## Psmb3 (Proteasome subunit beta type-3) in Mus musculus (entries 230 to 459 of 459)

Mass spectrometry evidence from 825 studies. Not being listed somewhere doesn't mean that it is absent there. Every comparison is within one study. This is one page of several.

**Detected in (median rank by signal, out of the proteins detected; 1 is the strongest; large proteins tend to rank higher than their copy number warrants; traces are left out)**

  skin — rank 880 of 2600 (4 studies, 560 to 1300)
  preCFU-E bone marrow progenitors — rank 1100 of 4400 (1 study)
  kidney — rank 1200 of 5100 (27 studies, middle half 1000 to 1400)
  cerebral cortex — rank 1200 of 4800 (14 studies, middle half 1100 to 1400)
  hepatocellular carcinoma tumor — rank 570 of 1100 (1 study)
  cultured hippocampal neurons — rank 1100 of 4400 (1 study)
  hippocampal graft (Homo sapiens with Mus musculus) — rank 1500 of 7600 (1 study)
  4-cell embryo — rank 780 of 2000 (3 studies, 480 to 1900)
  visceral adipose tissue — rank 1400 of 6300 (2 studies, 670 to 2100)
  preMegE bone marrow progenitors — rank 1100 of 4200 (1 study)
  epididymal white adipose tissue — rank 1200 of 4800 (5 studies, 650 to 1300)
  germinal vesicle oocytes — rank 1100 of 3800 (2 studies, 550 to 1600)
  intestinal organoids — rank 1200 of 4600 (3 studies, 920 to 1200)
  liver endothelial cells — rank 1100 of 4100 (1 study)
  tenocytes — rank 1400 of 6200 (1 study)
  right ventricle — rank 1300 of 4900 (3 studies, 1000 to 2000)
  hippocampal CA pyramidal cell layer — rank 1100 of 3800 (1 study)
  suprachiasmatic nucleus — rank 710 of 1500 (1 study)
  Neuro-2a cells — rank 1300 of 5200 (4 studies, 490 to 3600)
  femur — rank 1400 of 6200 (1 study)
  nucleus accumbens — rank 750 of 1700 (4 studies, 640 to 1300)
  lymph node T cells — rank 1500 of 7000 (1 study)
  cornea — rank 540 of 880 (1 study)
  leukemia stem cells — rank 1400 of 6100 (2 studies, 680 to 2200)
  fibroblasts — rank 1500 of 6400 (2 studies, 930 to 2000)
  left ventricle — rank 1300 of 4700 (6 studies, 210 to 2000)
  medial prefrontal cortex — rank 910 of 2400 (1 study)
  gastrocnemius muscle — rank 980 of 2700 (7 studies, 370 to 1600)
  skeletal muscle fibers — rank 770 of 1700 (2 studies, 580 to 960)
  B16 cells — rank 1400 of 5600 (1 study)
  diaphragm — rank 1500 of 6100 (1 study)
  intestine — rank 1500 of 6000 (4 studies, 420 to 2500)
  lymph node fibroblastic reticular cells — rank 1000 of 2800 (1 study)
  quadriceps muscle — rank 1100 of 3100 (3 studies, 760 to 1300)
  prefrontal cortex — rank 1400 of 5600 (4 studies, 870 to 2600)
  cortical astrocytes — rank 1200 of 3900 (2 studies, 720 to 1700)
  glomerulus — rank 1300 of 4200 (3 studies, 1200 to 2400)
  TtT/GF cells — rank 860 of 2000 (1 study)
  muscle — rank 1200 of 3500 (2 studies, 990 to 1300)
  cochlea — rank 710 of 1300 (1 study)
  liver-recruited macrophages — rank 1400 of 4600 (1 study)
  reticulocytes — rank 900 of 2000 (1 study)
  induced regulatory T cells — rank 1200 of 3800 (1 study)
  aorta — rank 1200 of 3600 (5 studies, 930 to 1900)
  gonadal white adipose tissue — rank 660 of 1000 (1 study)
  MII oocytes — rank 1500 of 5200 (3 studies, 670 to 2200)
  tibialis anterior muscle — rank 960 of 2000 (3 studies, 720 to 1300)
  kidney tubules — rank 1700 of 6100 (2 studies, 1500 to 1900)
  heart left ventricle — rank 1400 of 4200 (5 studies, 220 to 2600)
  heart — rank 1300 of 3500 (36 studies, middle half 930 to 1700)
  ventral mesencephalon — rank 840 of 1500 (1 study)
  liver sinusoidal endothelial cells — rank 1800 of 6500 (1 study)
  motor cortex — rank 1000 of 2100 (1 study)
  frontal cortex — rank 1600 of 5400 (2 studies, 1100 to 2100)
  aortic arch — rank 910 of 1700 (1 study)
  cardiomyocytes — rank 1400 of 3900 (2 studies, 980 to 1800)
  glomerular endothelial cells — rank 1400 of 4000 (1 study)
  colon crypt stem cells — rank 900 of 1600 (1 study)
  blood basophils — rank 1400 of 3700 (1 study)
  medial forebrain bundle — rank 870 of 1500 (1 study)
  Th17 cells — rank 1500 of 4600 (2 studies, 330 to 2800)
  primary hepatocytes — rank 1600 of 4900 (2 studies, 940 to 2300)
  mesangial cells — rank 1400 of 3500 (1 study)
  skin fibroblasts — rank 1700 of 5400 (1 study)
  thalamus — rank 1700 of 5200 (2 studies, 870 to 2500)
  caudate putamen — rank 920 of 1500 (1 study)
  late 2-cell embryo — rank 1700 of 5200 (2 studies, 1200 to 2200)
  embryo — rank 1800 of 5400 (2 studies, 590 to 3000)
  lung adenocarcinoma cells — rank 1800 of 5500 (1 study)
  cerebellum — rank 1800 of 5500 (9 studies, middle half 1300 to 2100)
  kidney cortex — rank 1000 of 1700 (1 study)
  colonic mucus — rank 980 of 1500 (1 study)
  hypothalamus — rank 1600 of 3900 (9 studies, middle half 1200 to 1800)
  LLC cells — rank 1900 of 5500 (1 study)
  alveolar type 2 cells — rank 1600 of 3700 (1 study)
  colon enterocytes — rank 1000 of 1500 (1 study)
  B cells — rank 2100 of 6000 (3 studies, 920 to 2600)
  late 1-cell embryo — rank 1900 of 5200 (2 studies, 1400 to 2500)
  colon absorptive progenitor cells — rank 1100 of 1600 (1 study)
  hepatocytes — rank 1700 of 3900 (5 studies, 400 to 2700)
  small intestine epithelium — rank 1800 of 4200 (2 studies, 1500 to 2100)
  MH22a cells — rank 2300 of 6300 (1 study)
  mast cells — rank 2400 of 6600 (1 study)
  cerebral microvessels — rank 1400 of 2300 (1 study)
  podocytes — rank 2200 of 5500 (2 studies, 1300 to 3100)
  ventral tegmental area — rank 1700 of 3200 (1 study)
  full-grown oocytes — rank 1700 of 3200 (2 studies, 1000 to 2400)
  cerebrospinal fluid — rank 1600 of 2800 (1 study)
  colon epithelial cells — rank 2200 of 4700 (5 studies, 890 to 3000)
  activated CD4+ T cells — rank 2100 of 4600 (2 studies, 2100 to 2200)
  KPK cells — rank 1900 of 3700 (1 study)
  mini-oocytes — rank 2500 of 6000 (1 study)
  Paneth cells — rank 2200 of 4600 (1 study)
  E0771 cells — rank 2700 of 6000 (1 study)
  colon epithelium (Mus musculus with Citrobacter rodentium) — rank 2800 of 6300 (1 study)
  glomeruli — rank 3600 of 9700 (1 study)
  Paneth cells (Mus musculus with Salmonella enterica) — rank 2500 of 4600 (1 study)
  KP-1 cells — rank 2200 of 3600 (1 study)
  bone marrow inflammatory monocytes — rank 3000 of 6700 (1 study)
  gastric epithelial cells — rank 2500 of 4400 (1 study)
  B16-F10 cells — rank 3900 of 7400 (1 study)
  mammary xenograft tumor (Homo sapiens with Mus musculus) — rank 5300 of 8300 (1 study)

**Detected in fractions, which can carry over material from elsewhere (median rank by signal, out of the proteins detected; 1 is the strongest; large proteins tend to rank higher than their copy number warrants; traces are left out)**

  testis, extracellular vesicles — rank 17 of 500 (1 study)
  cortical neurons, membranes — rank 71 of 1900 (1 study)
  small intestine, extracellular vesicles — rank 70 of 900 (1 study)
  cortical cultures, culture medium (Mus musculus with Human alphaherpesvirus 1) — rank 130 of 2600 (1 study)
  cortical cultures, culture medium — rank 140 of 2500 (1 study)
  cortical neuron soma, soma — rank 230 of 5800 (1 study)
  neocortex, 80S ribosomes — rank 140 of 2200 (1 study)
  C2C12 cells, extracellular vesicles — rank 72 of 540 (1 study)
  bone marrow, cytoplasm — rank 340 of 7300 (1 study)
  macrophages, ribosomes — rank 150 of 1400 (1 study)
  MC38 cells, culture medium — rank 170 of 1800 (1 study)
  cortical neuron neurites, neurites — rank 290 of 4500 (1 study)
  bone marrow-derived macrophages, culture medium — rank 160 of 1200 (1 study)
  embryonic tissues, ribosomes — rank 110 of 570 (1 study)
  brain endothelial cells, extracellular vesicles — rank 360 of 4900 (1 study)
  forebrain, ribosome-enriched fraction — rank 110 of 400 (1 study)
  embryonic stem cells, nucleus — rank 340 of 4200 (1 study)
  cerebral cortex, cytosol — rank 490 of 8200 (1 study)
  brain microvessels, microvascular fragments — rank 530 of 9100 (1 study)
  bone marrow-derived macrophages, extracellular vesicles — rank 160 of 830 (1 study)
  hippocampus, cytosol — rank 520 of 7800 (1 study)
  gonadal white adipocytes, culture medium — rank 490 of 6900 (1 study)
  retina photoreceptor segments, photoreceptor segments — rank 340 of 3000 (1 study)
  skeletal muscle, insoluble fraction — rank 270 of 1800 (1 study)
  cytotoxic T cells, extracellular vesicles — rank 160 of 590 (1 study)
  mesothelial cells, cytosol — rank 440 of 4200 (1 study)
  Neuro-2a cells, soluble fraction — rank 250 of 1300 (1 study)
  embryonic fibroblasts, culture medium — rank 330 of 2300 (2 studies, 300 to 370)
  stem cells, chromatin — rank 460 of 4300 (1 study)
  embryonic stem cells, cytosol — rank 430 of 3300 (1 study)
  C2C12 cells, nucleus — rank 590 of 5800 (1 study)
  small intestinal epithelial cells, cytosol — rank 540 of 4900 (1 study)
  hepatocytes, culture medium — rank 300 of 1400 (1 study)
  embryonic fibroblasts, cytoplasm — rank 360 of 2000 (1 study)
  hepatic stellate cells, cytosol — rank 450 of 3100 (1 study)
  pancreas, soluble fraction — rank 530 of 4000 (1 study)
  neocortex, polysomes — rank 380 of 2000 (1 study)
  SCLC cells, extracellular vesicles — rank 410 of 2300 (1 study)
  C2C12 myotubes, culture medium — rank 300 of 1200 (1 study)
  cancer-associated fibroblasts, culture medium — rank 520 of 3400 (1 study)
  bone marrow c-Kit+ cells, culture medium — rank 290 of 1000 (1 study)
  lung, extracellular vesicles — rank 470 of 2600 (1 study)
  9091 pancreatic cancer cells, culture medium — rank 480 of 2700 (1 study)
  embryonic fibroblasts, chromatin gradient fraction 2 — rank 410 of 1900 (1 study)
  T-cell blasts, exosomes — rank 560 of 3500 (1 study)
  frontal cortex, synaptosomes — rank 520 of 3000 (1 study)
  striatum, synaptosomes — rank 850 of 7800 (1 study)
  retina outer nuclear layer, outer nuclear layer — rank 540 of 3200 (1 study)
  pancreatic cancer cells, culture medium — rank 530 of 2800 (1 study)
  iKras PDAC cells, OOPS organic phase — rank 530 of 2800 (1 study)
  liver, membranes — rank 600 of 3500 (1 study)
  MC3T3-E1 cells, matrix vesicles — rank 440 of 1600 (1 study)
  liver, extracellular vesicles — rank 400 of 1400 (1 study)
  gastrocnemius muscle, soluble fraction — rank 750 of 4300 (1 study)
  cerebral cortex, synaptosomes — rank 1100 of 8100 (1 study)
  bone marrow neutrophils, neutrophil extracellular traps (Mus musculus with SFTS virus) — rank 780 of 4200 (1 study)
  bone marrow neutrophils, neutrophil extracellular traps — rank 880 of 4600 (1 study)
  liver, cytoplasm — rank 1200 of 6600 (1 study)
  hippocampus, synaptosomes — rank 1300 of 8100 (1 study)
  astrocytes, culture medium — rank 850 of 3400 (1 study)
  inferior colliculus, synaptosome-enriched P2 fraction — rank 1000 of 4700 (1 study)
  8661 pancreatic cancer cells, culture medium — rank 760 of 2600 (1 study)
  embryonic fibroblasts, membranes — rank 910 of 3700 (1 study)
  C2C12 cells, cytoplasm — rank 1300 of 6900 (1 study)
  cerebral cortex, synaptoneurosomes — rank 1400 of 8600 (1 study)
  brain, synaptic vesicles — rank 870 of 3100 (1 study)
  primary hepatocytes, culture medium — rank 840 of 2900 (1 study)
  brain and spinal cord, myelin — rank 1100 of 4400 (1 study)
  retina, membranes — rank 1100 of 4200 (1 study)
  GT1-7 cells, light organelle pellet — rank 1000 of 3500 (1 study)
  MH-S cells, extracellular vesicles — rank 1200 of 4300 (1 study)
  heart left ventricle, soluble fraction — rank 1400 of 5500 (1 study)
  bone marrow, membranes — rank 1800 of 8500 (1 study)
  small intestinal epithelial cells, membranes — rank 1700 of 6400 (1 study)
  lung, nuclear extract — rank 1900 of 7400 (1 study)

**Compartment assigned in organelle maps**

  proteasome — kidney, liver, tibialis anterior muscle, E14TG2a cells

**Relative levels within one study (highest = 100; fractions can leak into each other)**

  liver 100, brain 71, kidney 55
  spleen 100, thymus 77, lung 35, kidney 7
  small intestine 100, subcutaneous white adipose tissue 50, gonadal adipose tissue 49, large intestine 46, down to bone marrow 29
  fractions of neural stem cells: cytosol 100, whole 40, nucleus 15
  fractions of 4T1 cells: 2800 g pellet 100, small extracellular vesicles 71, large extracellular vesicles 61, motile vesicles 37, down to blebbisomes 29

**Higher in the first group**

  low-quality vs standard-quality feeder layer, medium at 16 h — conditioned medium of lethally irradiated mouse 3T3-J2 fibroblast feeder cells — 1.7× (n=3)
  obese vs lean mice, SEC-isolated AdEVs — adipocyte-derived extracellular vesicles from epididymal white adipose tissue of male C57BL/6J mice, isolated by size-exclusion chromatography — 3× (n=4)
  anti-IgM + anti-CD40 (40 h) vs naive — B cells purified from lymph nodes of adult C57BL/6 mice — 1.5× (n=3)
  blastocyst vs full-grown oocyte — blastocysts from C57BL/6J female x PWK/PhJ male mice, cultured in vitro from 8-cell embryos vs full-grown oocytes of C57BL/6J female mice — 1.7× (n=2)
  AAV wild-type Rbm20 vs PBS, in wild-type mice — hearts of mice — 1.3× (n=4)
  Pam3CSK4 priming then transfected Kdo2-lipid A vs untreated — immortalized bone-marrow-derived macrophages from mice — 1.6× (n=3)
  postnatal day 1 vs embryonic day 15.5, wild type — whole lenses of postnatal day 1 C57BL/6J mice vs whole lenses of embryonic day 15.5 C57BL/6J mice — 1.4× (n=3)
  hepatocyte-specific Atg7 knockout vs control — cytoplasmic fraction of livers from 3-month-old C57BL/6 mice — 1.8×
  hepatocyte Atg7 knockout with p62 S351A vs control — cytoplasmic fraction of livers from 3-month-old C57BL/6 mice — 1.5×
  IgE, IL-4 and IL-33 vs untreated — cultured primary mouse mast cells — 1.7× (n=4)
  day 21 vs day 7 of osteogenic differentiation — matrix vesicles isolated from extracellular matrix of MC3T3-E1 mouse osteoblast cultures — 1.7× (n=3)
  lean-mouse adipocyte EVs (SEC) vs vehicle — SILAC heavy-labelled mouse MIN6 insulinoma cells — 2.1× (n=4)
  lean-mouse adipocyte EVs (ultracentrifugation) vs vehicle — SILAC heavy-labelled mouse MIN6 insulinoma cells — 1.5× (n=4)
  obese-mouse adipocyte EVs (ultracentrifugation) vs vehicle — SILAC heavy-labelled mouse MIN6 insulinoma cells — 1.7× (n=4)
  Pkp2 conditional knockout vs control — right ventricle of mice — 1.3× (n=5)

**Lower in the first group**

  voluntary wheel running vs sedentary, female mice at ZT4 — biceps femoris muscle of young mice — 1.5× (n=3)
  3 months vs 1 month old, wild type — crude synaptic vesicle fraction from brains of mice — 1.6× (n=3)
  12 weeks high-fat diet vs chow diet, in wild type — brown adipose tissue of mice — 1.4× (n=4)
  CRM12 C. rodentium-attached cells (6 dpi) vs uninfected — EpCAM+ colonic epithelial cells sorted from distal colon of C57BL/6 mice — 1.3× (n=3)
  CYLD-deficient vs wild-type, day 4 of reprogramming — mouse embryonic fibroblasts and early iPSC colonies during reprogramming with Yamanaka factors — 2.6× (n=3)
  high-fat diet-induced obesity vs chow-fed control — inguinal white adipose tissue of adult male C57BL/6J mice — 2.4× (n=5)
  Coxiella burnetii infection vs uninfected — extracellular vesicles from J774 mouse macrophage cultures — 1.5×
  NRF1 knockout vs control — liver of adult C57BL/6 mice — 1.9× (n=12)
  valinomycin with oleic acid vs valinomycin alone — mouse NIH-3T3 fibroblasts — 3.7× (n=3)
  Psmb7 knockout vs ROSA control knockout, untreated — RAW264.7-Dox-Cas9 mouse macrophage cells with Cas9 induced by doxycycline — 1.8× (n=3)
  Psmb7 knockout vs ROSA control knockout, both stimulated with LPS — RAW264.7-Dox-Cas9 mouse macrophage cells with Cas9 induced by doxycycline — 1.6× (n=3)
  zygotene vs leptotene spermatocytes — sorted male germ cells from mouse testis — 2× (n=3)
  exercise training vs sedentary — triceps muscle of mice — 2× (n=5)

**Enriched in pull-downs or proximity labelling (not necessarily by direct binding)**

  FAM134B1/FAM134B2 complex pull-down vs uninduced control — BiCAP GFP-trap pull-downs of FAM134B1-Venus fragment complexes from C2C12 myotubes — 3.1× (n=4)
  RACK2 pull-down vs beads without RACK2 — pull-downs with avidin beads from mouse liver lysate — 60× (n=2)
  APEX2-CCNF biotinylation with biotin-phenol vs without biotin-phenol — streptavidin pull-downs from mouse N2a cells stably expressing myc-APEX2-CCNF — quantified only in with biotin-phenol (n=3)

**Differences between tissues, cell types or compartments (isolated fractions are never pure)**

  MoVes vs small EVs — extracellular vesicles from mouse 4T1 breast cancer cells — 1.6× lower (n=3)
  MoVes vs large EVs — extracellular vesicles from mouse 4T1 breast cancer cells — 1.8× lower (n=3)
  brain capillary fraction vs whole brain lysate — Mus musculus — 2.4× lower (n=4)
  GFP-positive interneurons vs GFP-negative cells, both from sham mice — Mus musculus — 2× higher (n=6)
  liver vs kidney — Mus musculus — 1.6× higher (n=4)
  liver vs brain — Mus musculus — 1.4× higher (n=2)
  pericentric heterochromatin vs whole nuclei, liver — Mus musculus liver — 27× lower (n=3)
  liver vs brain — Mus musculus — 1.6× higher (n=2)
  lung vs kidney — Mus musculus — 4.4× higher (n=3)
  lung vs liver, ZT10 — Mus musculus nuclear extract — 1.7× lower (n=3)
  nucleus vs whole cell input — mouse neural stem cells — 2.8× lower (n=4)
  nucleus vs cytosol — mouse neural stem cells — 6.6× lower (n=4)
  outer nuclear layer vs photoreceptor segments, in control mice — Mus musculus — 2× lower (n=6)
  TIS vs parental cell lysate — Mus musculus T-cell blasts — 4.1× lower (n=3)
  exosomes vs parental cell lysate — Mus musculus T-cell blasts — 4.4× lower (n=3)
  TIS vs parental cell lysate — Mus musculus T-cell blasts — 6.1× lower (n=3)